Title: ZMO0907 (Glucans biosynthesis glucosyltransferase H) in Zymomonas mobilis

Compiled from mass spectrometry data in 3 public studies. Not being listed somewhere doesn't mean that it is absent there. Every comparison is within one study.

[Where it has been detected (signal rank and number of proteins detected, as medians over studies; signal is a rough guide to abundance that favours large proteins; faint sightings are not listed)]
cultured cells: rank 1000 of 1600 (2 studies)

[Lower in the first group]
Zymomonas mobilis ZM4 cultures grown anaerobically; 25% hydrolysate vs minimal medium: 1.6x (n=3)
Zymomonas mobilis ZM4 cultures grown anaerobically; 50% hydrolysate vs minimal medium: 1.7x (n=3)
Zymomonas mobilis ZM4 cultures grown anaerobically; 0.1 M isobutanol vs untreated minimal medium: 1.7x (n=4)
Zymomonas mobilis ZM4 cultures grown anaerobically; 0.15 M isobutanol vs untreated minimal medium: 2x (n=4)